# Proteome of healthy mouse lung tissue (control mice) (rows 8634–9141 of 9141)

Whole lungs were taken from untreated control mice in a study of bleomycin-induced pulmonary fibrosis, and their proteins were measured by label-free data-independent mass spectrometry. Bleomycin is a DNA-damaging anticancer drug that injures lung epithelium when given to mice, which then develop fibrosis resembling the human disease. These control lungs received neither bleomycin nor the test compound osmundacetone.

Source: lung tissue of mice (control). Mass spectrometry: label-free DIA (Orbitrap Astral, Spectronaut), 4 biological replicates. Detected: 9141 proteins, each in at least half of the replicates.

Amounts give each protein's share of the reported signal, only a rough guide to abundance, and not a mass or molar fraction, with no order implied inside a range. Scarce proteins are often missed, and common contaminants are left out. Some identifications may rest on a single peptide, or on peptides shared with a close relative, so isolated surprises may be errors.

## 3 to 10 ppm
ABC-type oligopeptide transporter ABCB9 (Abcb9); Monoacylglycerol lipase ABHD2 (Abhd2); Atypical chemokine receptor 3 (Ackr3); A disintegrin and metalloproteinase with thrombospondin motifs 1 (Adamts1); Adenylate cyclase type 7 (Adcy7); Alpha-ketoglutarate-dependent dioxygenase alkB homolog 7, mitochondrial (Alkbh7); Anaphase-promoting complex subunit 15 (Anapc15); C->U-editing enzyme APOBEC-1 (Apobec1); Amyloid protein-binding protein 2 (Appbp2); Rho GTPase-activating protein 15 (Arhgap15); Rho guanine nucleotide exchange factor 3 (Arhgef3); ADP-ribosylation factor-like protein 6-interacting protein 4 (Arl6ip4); Aryl hydrocarbon receptor nuclear translocator (Arnt); Neutral ceramidase (Asah2); Cysteine protease ATG4D (Atg4d); Calcium-transporting ATPase type 2C member 2 (Atp2c2); N-acetyllactosaminide beta-1,3-N-acetylglucosaminyltransferase 2 (B3GNT2); Ubiquitin carboxyl-terminal hydrolase BAP1 (Bap1); Breast carcinoma-amplified sequence 1 homolog (Bcas1); Tyrosine-protein kinase Blk (Blk); Biogenesis of lysosome-related organelles complex 1 subunit 6 (Bloc1s6); Bone morphogenetic protein 1 (Bmp1); Bcl-2-related ovarian killer protein (Bok); Breast cancer metastasis-suppressor 1 homolog (Brms1); VWFA and cache domain-containing protein 1 (Cachd1); Calcitonin (Calca).
Calpain-6 (Capn6); Coiled-coil domain-containing protein 160 (Ccdc160); Coiled-coil domain-containing protein 85A (Ccdc85a); Coiled-coil domain-containing protein 88B (Ccdc88b); Coiled-coil domain-containing protein 92 (Ccdc92); G1/S-specific cyclin-D2 (Ccnd2); Cyclin-L1 (Ccnl1); Cell surface glycoprotein CD200 receptor 1 (Cd200r1); CD209 antigen-like protein D (Cd209d); CD276 antigen (Cd276); Cyclin-dependent kinase 1 (Cdk1); Cyclin-dependent kinase inhibitor 1 (Cdkn1a); Cadherin EGF LAG seven-pass G-type receptor 1 (Celsr1); Centromere protein U (Cenpu); Centrosomal protein of 97 kDa (Cep97); Carboxylesterase 3A (Ces3a); Protein Flattop (Cfap126); Cilia- and flagella-associated protein 251 (Cfap251); Cilia- and flagella-associated protein 61 (Cfap61); Cilia- and flagella-associated protein 77 (Cfap77); Cilia-and flagella-associated protein 96 (Cfap96); Chromodomain-helicase-DNA-binding protein 6 (Chd6); Serine/threonine-protein kinase Chk2 (Chek2); Chondroitin sulfate synthase 3 (Chsy3); Calcium-activated chloride channel regulator 3A-1 (Clca3a1); H(+)/Cl(-) exchange transporter 6 (Clcn6).
C-type lectin domain family 12 member A (Clec12a); Calaxin (Clxn); Centlein (Cntln); Cytochrome c oxidase assembly protein COX19 (Cox19); Cardiolipin synthase (CMP-forming) (Crls1); Collagen triple helix repeat-containing protein 1 (Cthrc1); Catenin alpha-3 (Ctnna3); Catenin delta-2 (Ctnnd2); Cathepsin W (Ctsw); Cullin-9 (Cul9); CWF19-like protein 2 (Cwf19l2); Doublecortin domain-containing protein 2 (Dcdc2); DNA damage-binding protein 2 (Ddb2); Probable ATP-dependent RNA helicase DDX28 (Ddx28); Probable ATP-dependent RNA helicase DDX49 (Ddx49); Probable ATP-dependent RNA helicase DHX34 (Dhx34); DIS3-like exonuclease 1 (Dis3l); Dynein axonemal assembly factor 3 (Dnaaf3); Dynein axonemal heavy chain 1 (Dnah1); Dynein axonemal heavy chain 2 (Dnah2); DnaJ homolog subfamily C member 16 (Dnajc16); Dihydropyrimidine dehydrogenase [NADP(+)] (Dpyd); Dynein regulatory complex subunit 3 (Drc3); Dual specificity tyrosine-phosphorylation-regulated kinase 2 (Dyrk2); EF-hand calcium-binding domain-containing protein 6 (Efcab6); EMILIN-2 (Emilin2).
DNA excision repair protein ERCC-6-like (Ercc6l); ESF1 homolog (Esf1); Steroid hormone receptor ERR1 (Esrra); Electron transfer flavoprotein beta subunit lysine methyltransferase (Etfbkmt); Fanconi anemia core complex-associated protein 100 (Faap100); Protein FAM117B (Fam117b); Protein FAM118A (Fam118a); Membrane protein FAM174A (Fam174a); Fas-binding factor 1 (Fbf1); F-box only protein 21 (Fbxo21); F-box/WD repeat-containing protein 2 (Fbxw2); Squalene synthase (Fdft1); Protein fem-1 homolog C (Fem1c); FYVE, RhoGEF and PH domain-containing protein 1 (Fgd1); Folliculin (Flcn); Choline/ethanolamine transporter FLVCR1 (Flvcr1); Formin-1 (Fmn1); Forkhead box protein F1 (Foxf1); Forkhead box protein P4 (Foxp4); FSD1-like protein (Fsd1l); Follistatin-related protein 3 (Fstl3); Friend virus susceptibility protein 1 (Fv1); GRB2-associated-binding protein 2 (Gab2); Growth arrest-specific protein 1 (Gas1); N-acetyllactosaminide alpha-1,3-galactosyltransferase (Ggta1); Glucose-induced degradation protein 4 homolog (Gid4).
Glycoprotein integral membrane protein 1 (Ginm1); DNA replication complex GINS protein PSF2 (Gins2); G patch domain-containing protein 11 (Gpatch11); GPN-loop GTPase 3 (Gpn3); Gremlin-1 (Grem1); General transcription factor IIH subunit 1 (Gtf2h1); GTP-binding protein 10 (Gtpbp10); Putative GTP-binding protein 6 (Gtpbp6); Histone H3.3C (H3-5); Histone H3.2 (H3c2); Factor VII-activating protease (Habp2); Very-long-chain (3R)-3-hydroxyacyl-CoA dehydratase 4 (Hacd4); HAUS augmin-like complex subunit 4 (Haus4); BLOC-3 complex member HPS4 (Hps4); Heparan-sulfate 6-O-sulfotransferase 1 (Hs6st1); Serine protease HTRA3 (Htra3); Serine protease HTRA4 (Htra4); Immunoglobulin kappa variable 2-112 (Igkv2-112); Zinc finger protein Pegasus (Ikzf5); Mitochondrial inner membrane protease subunit 2 (Immp2l); Inhibin beta B chain (Inhbb); IQ calmodulin-binding motif-containing protein 1 (Iqcb1); Protein Jade-1 (Jade1); Protein jagged-1 (Jag1); Probable JmjC domain-containing histone demethylation protein 2C (Jmjd1c); Kelch repeat and BTB domain-containing protein 4 (Kbtbd4).
Potassium channel regulatory protein (Kcnrg); Kinesin-like protein KIF11 (Kif11); Kelch domain-containing protein 10 (Klhdc10); Histone-lysine N-methyltransferase KMT5C (Kmt5c); Kynureninase (Kynu); Leukocyte immunoglobulin-like receptor subfamily B member 4A (Lilrb4a); Lysyl oxidase homolog 2 (Loxl2); Leucine-rich repeat-containing protein 46 (Lrrc46); Leucine-rich repeat-containing protein 71 (Lrrc71); Volume-regulated anion channel subunit LRRC8E (Lrrc8e); Latent-transforming growth factor beta-binding protein 3 (Ltbp3); LYR motif-containing protein 1 (Lyrm1); Mitogen-activated protein kinase-binding protein 1 (Mapkbp1); Macrophage receptor MARCO (Marco); Matrilin-2 (Matn2); Mesoderm-specific transcript protein (Mest); RNA-binding E3 ubiquitin-protein ligase MEX3C (Mex3c); Lysosomal dipeptide transporter MFSD1 (Mfsd1); MICAL-like protein 2 (Micall2); Proliferation marker protein Ki-67 (Mki67); Muscular LMNA-interacting protein (Mlip); Cyanocobalamin reductase / alkylcobalamin dealkylase (Mmachc); Matrix metalloproteinase-23 (Mmp23); Max-binding protein MNT (Mnt); MOB kinase activator 3A (Mob3a); Large ribosomal subunit protein bL27m (Mrpl27).
Large ribosomal subunit protein uL30m (Mrpl30); Methionyl-tRNA formyltransferase, mitochondrial (Mtfmt); Bifunctional methylenetetrahydrofolate dehydrogenase/cyclohydrolase, mitochondrial (Mthfd2); Peptide chain release factor 1-like, mitochondrial (Mtrf1l); Multivesicular body subunit 12B (Mvb12b); Baculoviral IAP repeat-containing protein 1b (Naip2); Baculoviral IAP repeat-containing protein 1f (Naip6); Alpha/beta-tubulin-N-acetyltransferase 9 (Nat9); Condensin-2 complex subunit G2 (Ncapg2); Condensin complex subunit 2 (Ncaph); Serine/threonine-protein kinase Nek5 (Nek5); Serine/threonine-protein kinase Nek6 (Nek6); Magnesium transporter NIPA1 (Nipa1); NF-kappa-B-activating protein (Nkap); Nucleolar MIF4G domain-containing protein 1 (Nom1); GATOR1 complex protein NPRL2 (Nprl2); Neuronal pentraxin-1 (Nptx1); Histone-lysine N-methyltransferase NSD2 (Nsd2); 28S rRNA (cytosine-C(5))-methyltransferase (Nsun5); 5'(3')-deoxyribonucleotidase, mitochondrial (Nt5m); NAD(P)H pyrophosphatase NUDT13, mitochondrial (Nudt13); Origin recognition complex subunit 5 (Orc5); Neuroendocrine convertase 1 (Pcsk1); Programmed cell death protein 7 (Pdcd7); cGMP-dependent 3',5'-cyclic phosphodiesterase (Pde2a); Peroxisome assembly protein 26 (Pex26).
PHD finger protein 21A (Phf21a); Phosphoinositide-3-kinase-interacting protein 1 (Pik3ip1); Fibrocystin-L (Pkhd1l1); Cytosolic phospholipase A2 gamma (Pla2g4c); 85/88 kDa calcium-independent phospholipase A2 (Pla2g6); Pleckstrin homology domain-containing family A member 3 (Plekha3); Myelin proteolipid protein (Plp1); Xaa-Arg dipeptidase (Pm20d2); DNA polymerase delta subunit 4 (Pold4); Protein phosphatase 1 regulatory subunit 3A (Ppp1r3a); PML-RARA-regulated adapter molecule 1 (Pram1); Putative histone-lysine N-methyltransferase PRDM6 (Prdm6); Proline and serine-rich protein 1 (Proser1); Proline and serine-rich protein 2 (Proser2); Proline-rich protein 12 (Prr12); Protein prune homolog 2 (Prune2); Uncharacterized protein C8orf58 homolog (Q66JV7); UPF0524 protein C3orf70 homolog (Q6GQU0); Cell cycle checkpoint protein RAD1 (Rad1); Cell cycle checkpoint protein RAD17 (Rad17); Helicase ARIP4 (Rad54l2); Ran guanine nucleotide release factor (Rangrf); Rap1 GTPase-activating protein 2 (Rap1gap2); Putative ribosome-binding factor A, mitochondrial (Rbfa); Retinoblastoma-like protein 1 (Rbl1); Reelin (Reln).
GTP-binding protein REM 2 (Rem2); RNA exonuclease 1 homolog (Rexo1); Runt-related transcription factor 1 (Runx1); AP-4 complex accessory subunit RUSC2 (Rusc2); Serum amyloid A-2 protein (Saa2); Protein strawberry notch homolog 2 (Sbno2); Secretory carrier-associated membrane protein 5 (Scamp5); Polycomb protein SCMH1 (Scmh1); Selenium-binding protein 2 (Selenbp2); Semaphorin-4A (Sema4a); Semaphorin-6D (Sema6d); Sentrin-specific protease 1 (Senp1); Sentrin-specific protease 8 (Senp8); Plasminogen activator inhibitor 2, macrophage (Serpinb2); SH3 domain-containing protein 21 (Sh3d21); SH3 and multiple ankyrin repeat domains protein 2 (Shank2); NAD-dependent protein lipoamidase sirtuin-4, mitochondrial (Sirt4); NAD-dependent protein deacylase sirtuin-6 (Sirt6); Sodium-dependent phosphate transporter 2 (Slc20a2); Kidney mitochondrial carrier protein 1 (Slc25a30); Long-chain fatty acid transport protein 2 (Slc27a2); Solute carrier family 2, facilitated glucose transporter member 12 (Slc2a12); Solute carrier family 41 member 1 (Slc41a1); Heme transporter HRG1 (Slc48a1); Large neutral amino acids transporter small subunit 2 (Slc7a8); Slit homolog 2 protein (Slit2).
Structural maintenance of chromosomes protein 5 (Smc5); E3 ubiquitin-protein ligase SMURF1 (Smurf1); U11/U12 small nuclear ribonucleoprotein 35 kDa protein (Snrnp35); Sperm flagellar protein 2 (Spef2); Sterol regulatory element-binding protein 2 (Srebf2); Alpha-N-acetylgalactosaminide alpha-2,6-sialyltransferase 3 (St6galnac3); Alpha-N-acetyl-neuraminyl-2,3-beta-galactosyl-1,3-N-acetyl-galactosaminide alpha-2,6-sialyltransferase (St6galnac4); Signal transducer and activator of transcription 4 (Stat4); STE20-related kinase adapter protein beta (Stradb); Protein stum homolog (Stum); Extracellular sulfatase Sulf-1 (Sulf1); Extracellular sulfatase Sulf-2 (Sulf2); Synaptotagmin-1 (Syt1); TGF-beta-activated kinase 1 and MAP3K7-binding protein 3 (Tab3); TAF5-like RNA polymerase II p300/CBP-associated factor-associated factor 65 kDa subunit 5L (Taf5l); Transport and Golgi organization protein 6 homolog (Tango6); Putative deoxyribonuclease TATDN3 (Tatdn3); TBC1 domain family member 12 (Tbc1d12); Protein broad-minded (Tbc1d32); T-box transcription factor TBX3 (Tbx3); TRPM8 channel-associated factor 1 (Tcaf1); Transcription factor 4 (Tcf4); Tectonic-1 (Tctn1); Tudor and KH domain-containing protein (Tdrkh); Poly(A) RNA polymerase GLD2 (Tent2); TCF3 fusion partner homolog (Tfpt).
TRAF-interacting protein with FHA domain-containing protein A (Tifa); Tight junction-associated protein 1 (Tjap1); Transducin-like enhancer protein 3 (Tle3); Serine/threonine-protein kinase tousled-like 1 (Tlk1); Toll-like receptor 9 (Tlr9); Transmembrane protease serine 4 (Tmprss4); Poly [ADP-ribose] polymerase tankyrase-1 (Tnks); TOG array regulator of axonemal microtubules protein 2 (Togaram2); Tryptase beta-2 (Tpsb2); Trafficking protein particle complex subunit 6A (Trappc6a); E3 ubiquitin-protein ligase TRIM41 (Trim41); Pachytene checkpoint protein 2 homolog (Trip13); Short transient receptor potential channel 4-associated protein (Trpc4ap); Protein tweety homolog 2 (Ttyh2); Thioredoxin domain-containing protein 11 (Txndc11); Ubiquitin-conjugating enzyme E2 C (Ube2c); Putative mitochondrial transporter UCP3 (Ucp3); Ubiquitin carboxyl-terminal hydrolase 38 (Usp38); Probable U3 small nucleolar RNA-associated protein 11 (Utp11); Vascular endothelial growth factor D (Vegfd); WD repeat and HMG-box DNA-binding protein 1 (Wdhd1); WD repeat-containing protein 62 (Wdr62); Integrator complex assembly factor WDR73 (Wdr73); WD and tetratricopeptide repeats protein 1 (Wdtc1); Zinc finger and BTB domain-containing protein 11 (Zbtb11); rRNA N(6)-adenosine-methyltransferase ZCCHC4 (Zcchc4).
Palmitoyltransferase ZDHHC12 (Zdhhc12); Palmitoyltransferase ZDHHC16 (Zdhhc16); Palmitoyltransferase ZDHHC17 (Zdhhc17); Palmitoyltransferase ZDHHC7 (Zdhhc7); Zinc finger protein 277 (Znf277); Zinc finger protein 280C (Znf280c); Zinc finger protein 318 (Znf318); Zinc finger protein 428 (Znf428); Zinc finger protein 608 (Znf608); Zinc finger protein 672 (Znf672).

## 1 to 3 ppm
A disintegrin and metalloproteinase with thrombospondin motifs 15 (Adamts15); A disintegrin and metalloproteinase with thrombospondin motifs 2 (Adamts2); Adenylate cyclase type 3 (Adcy3); Adhesion G protein-coupled receptor E1 (Adgre1); Fructose-bisphosphate aldolase B (Aldob); Angiopoietin-4 (Angpt4); ADP-ribosylation factor-like protein 11 (Arl11); Armadillo repeat-containing X-linked protein 1 (Armcx1); Armadillo repeat-containing X-linked protein 2 (Armcx2); Ankyrin repeat and SOCS box protein 3 (Asb3); Protein Atg16l2 (Atg16l2); Cysteine protease ATG4C (Atg4c).
Polyamine-transporting ATPase 13A2 (Atp13a2); Sodium/potassium-transporting ATPase subunit alpha-3 (Atp1a3); ATR-interacting protein (Atrip); Uncharacterized protein C1orf122 homolog (B1ARW8); N-acetyllactosaminide beta-1,3-N-acetylglucosaminyltransferase 3 (B3gnt3); UDP-GlcNAc:betaGal beta-1,3-N-acetylglucosaminyltransferase 8 (B3gnt8); HMG box transcription factor BBX (Bbx); B-cell CLL/lymphoma 7 protein family member A (Bcl7a); BCL-6 corepressor (Bcor); BPI fold-containing family A member 2 (Bpifa2); Probetacellulin (Btc); Chromobox protein homolog 6 (Cbx6).
Cholecystokinin receptor type A (Cckar); C-C motif chemokine 8 (Ccl8); CCN family member 3 (Ccn3); B-cell antigen receptor complex-associated protein beta chain (Cd79b); Cyclin-dependent kinase-like 4 (Cdkl4); Protein CEBPZOS (Cebpzos); Centrosomal protein of 112 kDa (Cep112); Cilia- and flagella-associated protein 206 (Cfap206); Cilia- and flagella-associated protein 97 (Cfap97); Small ribosomal subunit protein mS37 (Chchd1); Muscarinic acetylcholine receptor M2 (Chrm2); CBY1-interacting BAR domain-containing protein 1 (Cibar1).
CLK4-associating serine/arginine rich protein (Clasrp); Chloride channel protein 2 (Clcn2); C-type lectin domain family 6 member A (Clec6a); Chymase (Cma1); Coordinator of PRMT5 and differentiation stimulator (Coprs); Cardiotrophin-1 (Ctf1); C-X-C motif chemokine 16 (Cxcl16); Deoxycytidine kinase (Dck); GATOR1 complex protein DEPDC5 (Depdc5); ATP-dependent RNA helicase DHX33 (Dhx33); Myotonin-protein kinase (Dmpk); DnaJ homolog subfamily B member 9 (Dnajb9).
Dynein axonemal light chain 4 (Dnal4); Dermatan-sulfate epimerase (Dse); Probable E3 ubiquitin-protein ligase DTX2 (Dtx2); EEF1AKMT4-ECE2 readthrough transcript protein (Eef1akmt4-Ece2); Dynein regulatory complex protein 8 (Efcab2); Ephrin type-B receptor 2 (Ephb2); ERBB receptor feedback inhibitor 1 (Errfi1); ETS translocation variant 3 (Etv3); Protein phosphatase EYA3 (Eya3); Histone-lysine N-methyltransferase EZH1 (Ezh1); Protein FAM219B (Fam219b); Protein FAM53B (Fam53b).
FAST kinase domain-containing protein 5, mitochondrial (Fastkd5); Fructose-1,6-bisphosphatase isozyme 2 (Fbp2); F-box only protein 28 (Fbxo28); Fat storage-inducing transmembrane protein 1 (Fitm1); Ribitol 5-phosphate transferase FKRP (Fkrp); Fos-related antigen 2 (Fosl2); Forkhead box protein J2 (Foxj2); Follistatin (Fst); GTPase IMAP family member 6 (Gimap6); Gap junction gamma-1 protein (Gjc1); Glioma pathogenesis-related protein 1 (Glipr1); Glycerate kinase (Glyctk).
N-acetylglucosamine-1-phosphotransferase subunits alpha/beta (Gnptab); GON-4-like protein (Gon4l); G-protein coupled receptor 146 (Gpr146); Integral membrane protein GPR180 (Gpr180); Protein Aster-B (Gramd1b); Glutamate receptor 1 (Gria1); General transcription factor IIH subunit 5 (Gtf2h5); Hematopoietic prostaglandin D synthase (Hpgds); Serine protease hepsin (Hpn); 11-beta-hydroxysteroid dehydrogenase type 2 (Hsd11b2); DNA-binding protein SMUBP-2 (Ighmbp2); Ig lambda-3 chain C region (Iglc3).
L-amino-acid oxidase (Il4i1); Integrin beta-like protein 1 (Itgbl1); Inositol 1,4,5-trisphosphate receptor-interacting protein-like 1 (Itpripl1); Josephin-2 (Josd2); KATNB1-like protein 1 (Katnbl1); Katanin-interacting protein (Katnip); Kielin/chordin-like protein (Kcp); Lysine-specific demethylase 4B (Kdm4b); Kinesin-like protein KIF27 (Kif27); Chromosome-associated kinesin KIF4 (Kif4); Kelch-like protein 1 (Klhl1); Kinetochore-associated protein 1 (Kntc1).
Leptin receptor gene-related protein (Leprot); Lipoyl amidotransferase LIPT1, mitochondrial (Lipt1); LIM domain transcription factor LMO4 (Lmo4); E3 ubiquitin-protein ligase MARCHF6 (Marchf6); Serine/threonine-protein kinase MARK1 (Mark1); Muscleblind-like protein 3 (Mbnl3); MBT domain-containing protein 1 (Mbtd1); Microspherule protein 1 (Mcrs1); Multiple epidermal growth factor-like domains protein 8 (Megf8); Melanoregulin (Mreg); Small ribosomal subunit protein uS11m (Mrps11); Macrophage scavenger receptor types I and II (Msr1).
Metal-response element-binding transcription factor 2 (Mtf2); Methionine synthase reductase (Mtrr); NEDD4-binding protein 1 (N4bp1); Nuclear receptor coactivator 4 (Ncoa4); Neurofilament heavy polypeptide (Nefh); Serine/threonine-protein kinase Nek8 (Nek8); Nuclear factor of activated T-cells, cytoplasmic 3 (Nfatc3); NF-kappa-B inhibitor-interacting Ras-like protein 1 (Nkiras1); Nitric oxide-associated protein 1 (Noa1); Oxysterols receptor LXR-beta (Nr1h2); Oxysterols receptor LXR-alpha (Nr1h3); Mineralocorticoid receptor (Nr3c2).
Nuclear receptor-binding factor 2 (Nrbf2); Centriole and centriolar satellite protein OFD1 (Ofd1); Noelin (Olfm1); Ornithine transcarbamylase, mitochondrial (Otc); P2Y purinoceptor 12 (P2ry12); Inactive serine protease PAMR1 (Pamr1); cGMP-inhibited 3',5'-cyclic phosphodiesterase 3B (Pde3b); PDZ domain-containing protein 7 (Pdzd7); Protein PET100 homolog, mitochondrial (Pet100); Peroxisome assembly protein 12 (Pex12); Sesquipedalian-2 (Pheta2); Phytanoyl-CoA dioxygenase, peroxisomal (Phyh).
Pleckstrin homology domain-containing family A member 8 (Plekha8); Pleckstrin homology domain-containing family G member 2 (Plekhg2); Mismatch repair endonuclease PMS2 (Pms2); DNA-directed RNA polymerase III subunit RPC8 (Polr3h); Presenilin-2 (Psen2); Receptor-type tyrosine-protein phosphatase U (Ptpru); 2-phosphoxylose phosphatase 1 (Pxylp1); Uncharacterized protein C15orf39 homolog (Q3TEI4); UPF0500 protein C1orf216 homolog (Q8BP99); Ras-GEF domain-containing family member 1B (Rasgef1b); RNA-binding protein 38 (Rbm38); Roquin-2 (Rc3h2).
RNA exonuclease 4 (Rexo4); Serine/threonine-protein kinase RIO2 (Riok2); E3 ubiquitin-protein ligase RLIM (Rlim); E3 ubiquitin-protein ligase RNF34 (Rnf34); RNA pseudouridylate synthase domain-containing protein 1 (Rpusd1); Pseudouridylate synthase RPUSD2 (Rpusd2); RNA polymerase I-specific transcription initiation factor RRN3 (Rrn3); Regulatory solute carrier protein family 1 member 1 (Rsc1a1); Sodium channel and clathrin linker 1 (Sclt1); Succinate dehydrogenase assembly factor 1, mitochondrial (Sdhaf1); Selenocysteine insertion sequence-binding protein 2 (Secisbp2); Serine incorporator 2 (Serinc2).
Sestrin-2 (Sesn2); Histone-lysine N-methyltransferase SETDB2 (Setdb2); SH2B adapter protein 2 (Sh2b2); Sialic acid-binding Ig-like lectin 12 (Siglec12); Src kinase-associated phosphoprotein 1 (Skap1); Solute carrier family 22 member 15 (Slc22a15); Mitoferrin-2 (Slc25a28); Sodium-independent sulfate anion transporter (Slc26a11); Proton myo-inositol cotransporter (Slc2a13); Solute carrier family 2, facilitated glucose transporter member 6 (Slc2a6); Zinc transporter ZIP3 (Slc39a3); Sodium-driven chloride bicarbonate exchanger (Slc4a10).
Solute carrier family 52, riboflavin transporter, member 3 (Slc52a3); Sodium/myo-inositol cotransporter (Slc5a3); SPARC-related modular calcium-binding protein 1 (Smoc1); SRC kinase signaling inhibitor 1 (Srcin1); SS18-like protein 2 (Ss18l2); Transcription factor 12 (Tcf12); AP-4 complex accessory subunit Tepsin (Tepsin); Transcription factor Dp-2 (Tfdp2); Transforming growth factor beta-3 proprotein (Tgfb3); Mitochondrial import inner membrane translocase subunit Tim17-A (Timm17a); TERF1-interacting nuclear factor 2 (Tinf2); Toll-like receptor 7 (Tlr7).
Transmembrane 6 superfamily member 1 (Tm6sf1); Voltage-gated chloride channel TMC4 (Tmc4); Transmembrane channel-like protein 6 (Tmc6); Transmembrane and coiled-coil domain-containing protein 3 (Tmco3); Transmembrane protein 132C (Tmem132c); Transmembrane protein 39B (Tmem39b); Transmembrane protein 50A (Tmem50a); Proton-transporting V-type ATPase complex assembly regulator TMEM9 (Tmem9); Transmembrane protein 98 (Tmem98); Two pore channel protein 2 (Tpcn2); Tubulin polyglutamylase complex subunit 1 (Tpgs1); Trafficking kinesin-binding protein 1 (Trak1).
Zinc finger transcription factor Trps1 (Trps1); Tetraspanin-31 (Tspan31); Tetraspanin-5 (Tspan5); Tumor suppressor candidate gene 1 protein homolog (Tusc1); UBX domain-containing protein 2B (Ubxn2b); E3 ubiquitin-protein ligase UHRF1 (Uhrf1); Bifunctional 3'-5' exonuclease/ATP-dependent helicase WRN (Wrn); Sialate:O-sulfotransferase 1 (Wscd1); Tyrosine-protein kinase ZAP-70 (Zap70); Zinc finger and BTB domain-containing protein 9 (Zbtb9); Protrudin (Zfyve27); Zinc finger protein 131 (Znf131).
Zinc finger protein 219 (Znf219); Zinc finger protein 330 (Znf330); Zinc finger protein 503 (Znf503); Zinc finger protein 654 (Znf654); E3 ubiquitin-protein ligase Zswim2 (Zswim2).

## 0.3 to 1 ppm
Carbohydrate sulfotransferase 7 (Chst7); Protection of telomeres protein 1 (Pot1); Zinc finger X-chromosomal protein (Zfx).